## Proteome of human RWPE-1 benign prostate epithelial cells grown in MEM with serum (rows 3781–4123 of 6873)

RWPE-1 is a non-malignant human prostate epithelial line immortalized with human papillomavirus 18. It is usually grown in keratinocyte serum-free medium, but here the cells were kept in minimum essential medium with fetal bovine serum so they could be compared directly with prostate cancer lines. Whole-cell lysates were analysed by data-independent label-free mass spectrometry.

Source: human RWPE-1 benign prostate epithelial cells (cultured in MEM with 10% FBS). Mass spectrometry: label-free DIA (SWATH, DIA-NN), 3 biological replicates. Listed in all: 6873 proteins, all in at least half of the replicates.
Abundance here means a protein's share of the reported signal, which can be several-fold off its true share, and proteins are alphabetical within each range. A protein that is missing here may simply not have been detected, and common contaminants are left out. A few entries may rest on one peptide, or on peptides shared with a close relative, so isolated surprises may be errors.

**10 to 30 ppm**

| gene | protein |
| --- | --- |
| ACAA1 | 3-ketoacyl-CoA thiolase, peroxisomal |
| ACAD8 | Isobutyryl-CoA dehydrogenase, mitochondrial |
| ACTN2 | Alpha-actinin-2 |
| ADPGK | ADP-dependent glucokinase |
| AIDA | Axin interactor, dorsalization-associated protein |
| ALAD | Delta-aminolevulinic acid dehydratase |
| ALG1 | Chitobiosyldiphosphodolichol beta-mannosyltransferase |
| ALG10 | Dol-P-Glc:Glc(2)Man(9)GlcNAc(2)-PP-Dol alpha-1,2-glucosyltransferase |
| ALG9 | Alpha-1,2-mannosyltransferase ALG9 |
| AMFR | E3 ubiquitin-protein ligase AMFR |
| AMPD2 | AMP deaminase 2 |
| ANKLE2 | Ankyrin repeat and LEM domain-containing protein 2 |
| APOL2 | Apolipoprotein L2 |
| APPBP2 | Amyloid protein-binding protein 2 |
| ARAP1 | Arf-GAP with Rho-GAP domain, ANK repeat and PH domain-containing protein 1 |
| ARHGAP35 | Rho GTPase-activating protein 35 |
| ARHGAP5 | Rho GTPase-activating protein 5 |
| ARHGEF18 | Rho guanine nucleotide exchange factor 18 |
| ARL15 | ADP-ribosylation factor-like protein 15 |
| ARL2BP | ADP-ribosylation factor-like protein 2-binding protein |
| ARL6IP1 | ADP-ribosylation factor-like protein 6-interacting protein 1 |
| ARMCX3 | Armadillo repeat-containing X-linked protein 3 |
| ASCC2 | Activating signal cointegrator 1 complex subunit 2 |
| B3GLCT | Beta-1,3-glucosyltransferase |
| BAD | Bcl2-associated agonist of cell death |
| BCAR1 | Breast cancer anti-estrogen resistance protein 1 |
| BCL10 | B-cell lymphoma/leukemia 10 |
| BECN1 | Beclin-1 |
| BORCS5 | BLOC-1-related complex subunit 5 |
| BRAT1 | Integrator complex assembly factor BRAT1 |
| C17orf75 | Protein Njmu-R1 |
| C5orf22 | UPF0489 protein C5orf22 |
| CAAP1 | Caspase activity and apoptosis inhibitor 1 |
| CASK | Peripheral plasma membrane protein CASK |
| CBL | E3 ubiquitin-protein ligase CBL |
| CBS | Cystathionine beta-synthase |
| CCDC137 | Coiled-coil domain-containing protein 137 |
| CCDC25 | Coiled-coil domain-containing protein 25 |
| CCNL1 | Cyclin-L1 |
| CCNT1 | Cyclin-T1 |
| CD109 | CD109 antigen |
| CDC42BPG | Serine/threonine-protein kinase MRCK gamma |
| CDK5 | Cyclin-dependent kinase 5 |
| CEMIP2 | Cell surface hyaluronidase CEMIP2 |
| CENPB | Major centromere autoantigen B |
| CEP170 | Centrosomal protein of 170 kDa |
| CEP85L | Centrosomal protein of 85 kDa-like |
| CHCHD6 | MICOS complex subunit MIC25 |
| CHD2 | Chromodomain-helicase-DNA-binding protein 2 |
| CIR1 | Corepressor interacting with RBPJ 1 |
| CKS1B | Cyclin-dependent kinases regulatory subunit 1 |
| CLSTN1 | Calsyntenin-1 |
| COG3 | Conserved oligomeric Golgi complex subunit 3 |
| COG7 | Conserved oligomeric Golgi complex subunit 7 |
| COMMD9 | COMM domain-containing protein 9 |
| COX19 | Cytochrome c oxidase assembly protein COX19 |
| CPD | Carboxypeptidase D |
| CTSZ | Cathepsin Z |
| CUX1 | Homeobox protein cut-like 1 |
| CXorf38 | Uncharacterized protein CXorf38 |
| CYP4F2 | Cytochrome P450 4F2 |
| DAGLB | Diacylglycerol lipase-beta |
| DAPK3 | Death-associated protein kinase 3 |
| DCAF8 | DDB1- and CUL4-associated factor 8 |
| DDA1 | DET1- and DDB1-associated protein 1 |
| DDX31 | ATP-dependent DNA helicase DDX31 |
| DECR2 | Peroxisomal 2,4-dienoyl-CoA reductase [(3E)-enoyl-CoA-producing] |
| DEGS1 | Sphingolipid delta(4)-desaturase DES1 |
| DIAPH2 | Protein diaphanous homolog 2 |
| DNAJB14 | DnaJ homolog subfamily B member 14 |
| DOCK5 | Dedicator of cytokinesis protein 5 |
| DOHH | Deoxyhypusine hydroxylase |
| DPAGT1 | UDP-N-acetylglucosamine--dolichyl-phosphate N-acetylglucosaminephosphotransferase |
| DPH5 | Diphthine methyl ester synthase |
| DTD1 | D-aminoacyl-tRNA deacylase 1 |
| DUS2 | tRNA-dihydrouridine(20) synthase [NAD(P)+]-like |
| EIF2D | Eukaryotic translation initiation factor 2D |
| ELF1 | ETS-related transcription factor Elf-1 |
| ELP2 | Elongator complex protein 2 |
| ENDOG | Endonuclease G, mitochondrial |
| EPB41L2 | Band 4.1-like protein 2 |
| ERBB2 | Receptor tyrosine-protein kinase erbB-2 |
| ERCC3 | General transcription and DNA repair factor IIH helicase/translocase subunit XPB |
| ERCC5 | DNA excision repair protein ERCC-5 |
| FAM20B | Glycosaminoglycan xylosylkinase |
| FAM83B | Protein FAM83B |
| FAM91A1 | Protein FAM91A1 |
| FBXW11 | F-box/WD repeat-containing protein 11 |
| FCHO2 | F-BAR domain only protein 2 |
| FDFT1 | Squalene synthase |
| FGFR3 | Fibroblast growth factor receptor 3 |
| FMC1 | Protein FMC1 homolog |
| FRK | Tyrosine-protein kinase FRK |
| GABARAP | Gamma-aminobutyric acid receptor-associated protein |
| GAN | Gigaxonin |
| GET1 | Guided entry of tail-anchored proteins factor 1 |
| GK | Glycerol kinase |
| GLE1 | mRNA export factor GLE1 |
| GLT8D1 | Glycosyltransferase 8 domain-containing protein 1 |
| GORASP1 | Golgi reassembly-stacking protein 1 |
| GPR89A/GPR89B | Golgi pH regulator A |
| GRHL2 | Grainyhead-like protein 2 homolog |
| GTF2E2 | Transcription initiation factor IIE subunit beta |
| GUK1 | Guanylate kinase |
| H6PD | GDH/6PGL endoplasmic bifunctional protein |
| HACL1 | 2-hydroxyacyl-CoA lyase 1 |
| HGH1 | Protein HGH1 homolog |
| HIF1AN | Hypoxia-inducible factor 1-alpha inhibitor |
| HPF1 | Histone PARylation factor 1 |
| HSD17B11 | Estradiol 17-beta-dehydrogenase 11 |
| ID1 | DNA-binding protein inhibitor ID-1 |
| IFT25 | Intraflagellar transport protein 25 homolog |
| IFT52 | Intraflagellar transport protein 52 homolog |
| IKBKG | NF-kappa-B essential modulator |
| IMPDH1 | Inosine-5'-monophosphate dehydrogenase 1 |
| INTS1 | Integrator complex subunit 1 |
| INTS13 | Integrator complex subunit 13 |
| INTS8 | Integrator complex subunit 8 |
| IRF2BP2 | Interferon regulatory factor 2-binding protein 2 |
| ISYNA1 | Inositol-3-phosphate synthase 1 |
| ITM2B | Integral membrane protein 2B |
| ITPA | Inosine triphosphate pyrophosphatase |
| ITSN2 | Intersectin-2 |
| KBTBD6 | Kelch repeat and BTB domain-containing protein 6 |
| KDELR2 | ER lumen protein-retaining receptor 2 |
| KIF16B | Kinesin-like protein KIF16B |
| KIF1A | Kinesin-like protein KIF1A |
| KLC2 | Kinesin light chain 2 |
| LAMC2 | Laminin subunit gamma-2 |
| LMF2 | Lipase maturation factor 2 |
| LPCAT2 | Lysophosphatidylcholine acyltransferase 2 |
| LRWD1 | Leucine-rich repeat and WD repeat-containing protein 1 |
| LSM5 | U6 snRNA-associated Sm-like protein LSm5 |
| LTV1 | Protein LTV1 homolog |
| LXN | Latexin |
| LY6K | Lymphocyte antigen 6K |
| LYSMD2 | LysM and putative peptidoglycan-binding domain-containing protein 2 |
| LZTFL1 | Leucine zipper transcription factor-like protein 1 |
| MAP3K11 | Mitogen-activated protein kinase kinase kinase 11 |
| MAP7D1 | MAP7 domain-containing protein 1 |
| MCAT | Malonyl-CoA-acyl carrier protein transacylase, mitochondrial |
| MCM3AP | Germinal-center associated nuclear protein |
| MED24 | Mediator of RNA polymerase II transcription subunit 24 |
| METTL13 | eEF1A lysine and N-terminal methyltransferase |
| MFAP1 | Microfibrillar-associated protein 1 |
| Mgu | Uroporphyrinogen-III synthase |
| MIDEAS | Mitotic deacetylase-associated SANT domain protein |
| MINPP1 | Multiple inositol polyphosphate phosphatase 1 |
| MIOS | GATOR2 complex protein MIOS |
| MNAT1 | CDK-activating kinase assembly factor MAT1 |
| MRGBP | MRG/MORF4L-binding protein |
| MRPL51 | Large ribosomal subunit protein mL51 |
| MSLN | Mesothelin |
| MTERF4 | Transcription termination factor 4, mitochondrial |
| MTG1 | Mitochondrial ribosome-associated GTPase 1 |
| MTHFS | 5-formyltetrahydrofolate cyclo-ligase |
| MTMR1 | Phosphatidylinositol-3-phosphate phosphatase MTMR1 |
| MTMR2 | Phosphatidylinositol-3,5-bisphosphate 3-phosphatase MTMR2 |
| MYO5A | Unconventional myosin-Va |
| MYO5C | Unconventional myosin-Vc |
| NAA30 | N-alpha-acetyltransferase 30 |
| NAGLU | Alpha-N-acetylglucosaminidase |
| NDUFAF1 | Complex I intermediate-associated protein 30, mitochondrial |
| NELFA | Negative elongation factor A |
| NFIA | Nuclear factor 1 A-type |
| NFIX | Nuclear factor 1 X-type |
| NIPBL | Nipped-B-like protein |
| NOL8 | Nucleolar protein 8 |
| NSMCE3 | Non-structural maintenance of chromosomes element 3 homolog |
| NUDT16L1 | Tudor-interacting repair regulator protein |
| NUMBL | Numb-like protein |
| OAS3 | 2'-5'-oligoadenylate synthase 3 |
| OGDHL | 2-oxoglutarate dehydrogenase-like, mitochondrial |
| OGFOD1 | Prolyl 3-hydroxylase OGFOD1 |
| ORC2 | Origin recognition complex subunit 2 |
| OTUD4 | OTU domain-containing protein 4 |
| OTUD6B | Deubiquitinase OTUD6B |
| PAK4 | Serine/threonine-protein kinase PAK 4 |
| PANK4 | 4'-phosphopantetheine phosphatase |
| PARD3 | Partitioning defective 3 homolog |
| PCYOX1L | Prenylcysteine oxidase 1-like |
| PDE6D | Retinal rod rhodopsin-sensitive cGMP 3',5'-cyclic phosphodiesterase subunit delta |
| PDXP | Chronophin |
| PEDS1 | Plasmanylethanolamine desaturase 1 |
| PEX5 | Peroxisomal targeting signal 1 receptor |
| PFDN5 | Prefoldin subunit 5 |
| PGPEP1 | Pyroglutamyl-peptidase 1 |
| PHF2 | Lysine-specific demethylase PHF2 |
| PHF3 | PHD finger protein 3 |
| PHF8 | Histone lysine demethylase PHF8 |
| PHLDA3 | Pleckstrin homology-like domain family A member 3 |
| PI4KB | Phosphatidylinositol 4-kinase beta |
| PIAS4 | E3 SUMO-protein ligase PIAS4 |
| PIGO | GPI ethanolamine phosphate transferase 3, catalytic subunit |
| PIH1D1 | PIH1 domain-containing protein 1 |
| PIK3R4 | Phosphoinositide 3-kinase regulatory subunit 4 |
| PLCG1 | 1-phosphatidylinositol 4,5-bisphosphate phosphodiesterase gamma-1 |
| PLD2 | Phospholipase D2 |
| PLEKHA5 | Pleckstrin homology domain-containing family A member 5 |
| PLPP3 | Phospholipid phosphatase 3 |
| PNKP | Bifunctional polynucleotide phosphatase/kinase |
| POLR2D | DNA-directed RNA polymerase II subunit RPB4 |
| POLR3A | DNA-directed RNA polymerase III subunit RPC1 |
| POP7 | Ribonuclease P protein subunit p20 |
| PPHLN1 | Periphilin-1 |
| PPP1R3D | Protein phosphatase 1 regulatory subunit 3D |
| PPP2CA | Serine/threonine-protein phosphatase 2A catalytic subunit alpha isoform |
| PPP2R1B | Serine/threonine-protein phosphatase 2A 65 kDa regulatory subunit A beta isoform |
| PPP2R2D | Serine/threonine-protein phosphatase 2A 55 kDa regulatory subunit B delta isoform |
| PPP2R5A | Serine/threonine-protein phosphatase 2A 56 kDa regulatory subunit alpha isoform |
| PPP4R2 | Serine/threonine-protein phosphatase 4 regulatory subunit 2 |
| PRDM10 | PR domain zinc finger protein 10 |
| PREPL | Prolyl endopeptidase-like |
| PRKCI | Protein kinase C iota type |
| PRMT3 | Protein arginine N-methyltransferase 3 |
| PRNP | Major prion protein |
| PROM2 | Prominin-2 |
| PRRC2B | Protein PRRC2B |
| PRSS8 | Prostasin |
| PSMG3 | Proteasome assembly chaperone 3 |
| PSTPIP2 | Proline-serine-threonine phosphatase-interacting protein 2 |
| PTPN12 | Tyrosine-protein phosphatase non-receptor type 12 |
| PTPRS | Receptor-type tyrosine-protein phosphatase S |
| PWP1 | Periodic tryptophan protein 1 homolog |
| RAB11A | Ras-related protein Rab-11A |
| RAB11FIP1 | Rab11 family-interacting protein 1 |
| RALGAPA1 | Ral GTPase-activating protein subunit alpha-1 |
| RASAL2 | Ras GTPase-activating protein nGAP |
| RBBP6 | E3 ubiquitin-protein ligase RBBP6 |
| RBM19 | Probable RNA-binding protein 19 |
| RBM47 | RNA-binding protein 47 |
| RBM5 | RNA-binding protein 5 |
| RBMXL1 | RNA binding motif protein, X-linked-like-1 |
| REPS1 | RalBP1-associated Eps domain-containing protein 1 |
| RFT1 | Man(5)GlcNAc(2)-PP-dolichol translocation protein RFT1 |
| RING1 | E3 ubiquitin-protein ligase RING1 |
| RIOK1 | Serine/threonine-protein kinase RIO1 |
| RIOX1 | Ribosomal oxygenase 1 |
| RIPK1 | Receptor-interacting serine/threonine-protein kinase 1 |
| RIPK4 | Receptor-interacting serine/threonine-protein kinase 4 |
| RNF113A | E3 ubiquitin-protein ligase RNF113A |
| RNF181 | E3 ubiquitin-protein ligase RNF181 |
| RNF214 | RING finger protein 214 |
| RPRD2 | Regulation of nuclear pre-mRNA domain-containing protein 2 |
| RPS19BP1 | Active regulator of SIRT1 |
| SCYL2 | SCY1-like protein 2 |
| SDR39U1 | Epimerase family protein SDR39U1 |
| SDSL | Serine dehydratase-like |
| SFSWAP | Splicing factor, suppressor of white-apricot homolog |
| SFXN2 | Sideroflexin-2 |
| SFXN5 | Sideroflexin-5 |
| SLC25A20 | Mitochondrial carnitine/acylcarnitine carrier protein |
| SLC29A1 | Equilibrative nucleoside transporter 1 |
| SLC33A1 | Acetyl-coenzyme A transporter 1 |
| SMAD1 | Mothers against decapentaplegic homolog 1 |
| SMG9 | Nonsense-mediated mRNA decay factor SMG9 |
| SMYD5 | Protein-lysine N-trimethyltransferase SMYD5 |
| SNX27 | Sorting nexin-27 |
| SPAST | Spastin |
| SPEN | Msx2-interacting protein |
| SPRYD3 | SPRY domain-containing protein 3 |
| STAM2 | Signal transducing adapter molecule 2 |
| STARD7 | StAR-related lipid transfer protein 7, mitochondrial |
| STK11IP | Serine/threonine-protein kinase 11-interacting protein |
| STON2 | Stonin-2 |
| SUGP1 | SURP and G-patch domain-containing protein 1 |
| SUGP2 | SURP and G-patch domain-containing protein 2 |
| SUMF2 | Inactive C-alpha-formylglycine-generating enzyme 2 |
| SYBU | Syntabulin |
| SYS1 | Protein SYS1 homolog |
| TAF15 | TATA-binding protein-associated factor 2N |
| TAF9 | Transcription initiation factor TFIID subunit 9 |
| TBC1D2 | TBC1 domain family member 2A |
| TBC1D9B | TBC1 domain family member 9B |
| TBXAS1 | Thromboxane-A synthase |
| TCEAL4 | Transcription elongation factor A protein-like 4 |
| TFB1M | Dimethyladenosine transferase 1, mitochondrial |
| THNSL1 | Threonine synthase-like 1 |
| THTPA | Thiamine-triphosphatase |
| TIMM17B | Mitochondrial import inner membrane translocase subunit Tim17-B |
| TIMM21 | Mitochondrial import inner membrane translocase subunit Tim21 |
| TINAGL1 | Tubulointerstitial nephritis antigen-like |
| TLN2 | Talin-2 |
| TM9SF1 | Transmembrane 9 superfamily member 1 |
| TMF1 | TATA element modulatory factor |
| TOM1 | Target of Myb1 membrane trafficking protein |
| TOM1L2 | TOM1-like protein 2 |
| TOR1A | Torsin-1A |
| TP53BP2 | Apoptosis-stimulating of p53 protein 2 |
| TPRG1L | Tumor protein p63-regulated gene 1-like protein |
| TRAPPC2L | Trafficking protein particle complex subunit 2-like protein |
| TRIM16 | Tripartite motif-containing protein 16 |
| TRIM26 | Tripartite motif-containing protein 26 |
| TRIM47 | E3 ubiquitin-protein ligase TRIM47 |
| TRIM56 | E3 ubiquitin-protein ligase TRIM56 |
| TRIOBP | TRIO and F-actin-binding protein |
| TRIP11 | Thyroid receptor-interacting protein 11 |
| TRMT1L | tRNA (guanine(27)-N(2))-dimethyltransferase |
| TSEN34 | tRNA-splicing endonuclease subunit Sen34 |
| TTC27 | Tetratricopeptide repeat protein 27 |
| TTI1 | TELO2-interacting protein 1 homolog |
| TUBB8 | Tubulin beta-8 chain |
| TXLNG | Gamma-taxilin |
| TYMP | Thymidine phosphorylase |
| UBE2H | Ubiquitin-conjugating enzyme E2 H |
| UBE2Q1 | Ubiquitin-conjugating enzyme E2 Q1 |
| UBE4B | Ubiquitin conjugation factor E4 B |
| UBIAD1 | UbiA prenyltransferase domain-containing protein 1 |
| UBTD1 | Ubiquitin domain-containing protein 1 |
| UCHL1 | Ubiquitin carboxyl-terminal hydrolase isozyme L1 |
| UCK1 | Uridine-cytidine kinase 1 |
| UFSP2 | Ufm1-specific protease 2 |
| UGT2B15 | UDP-glucuronosyltransferase 2B15 |
| UHRF1 | E3 ubiquitin-protein ligase UHRF1 |
| UNC93B1 | Protein unc-93 homolog B1 |
| UNG | Uracil-DNA glycosylase |
| URI1 | Unconventional prefoldin RPB5 interactor 1 |
| USP16 | Ubiquitin carboxyl-terminal hydrolase 16 |
| USP47 | Ubiquitin carboxyl-terminal hydrolase 47 |
| USP48 | Ubiquitin carboxyl-terminal hydrolase 48 |
| UTP11 | Probable U3 small nucleolar RNA-associated protein 11 |
| UTP4 | U3 small nucleolar RNA-associated protein 4 homolog |
| UTRN | Utrophin |
| UVRAG | UV radiation resistance-associated gene protein |
| VIRMA | Protein virilizer homolog |
| VPS33B | Vacuolar protein sorting-associated protein 33B |
| VPS72 | Vacuolar protein sorting-associated protein 72 homolog |
| VSIR | V-type immunoglobulin domain-containing suppressor of T-cell activation |
| WAPL | Wings apart-like protein homolog |
| WASHC2A | WASH complex subunit 2A |
| WBP4 | WW domain-binding protein 4 |
| WDR45 | WD repeat domain phosphoinositide-interacting protein 4 |
| WIPF2 | WAS/WASL-interacting protein family member 2 |
| WTAP | Pre-mRNA-splicing regulator WTAP |
| YJU2 | Splicing factor YJU2 |
| YY1 | Transcriptional repressor protein YY1 |
| ZFAND1 | AN1-type zinc finger protein 1 |
| ZFYVE19 | Abscission/NoCut checkpoint regulator |
| ZMYND8 | MYND-type zinc finger-containing chromatin reader ZMYND8 |
| ZNF346 | Zinc finger protein 346 |
| ZNF593 | Zinc finger protein 593 |
| ZSWIM8 | Zinc finger SWIM domain-containing protein 8 |
| ZW10 | Centromere/kinetochore protein zw10 homolog |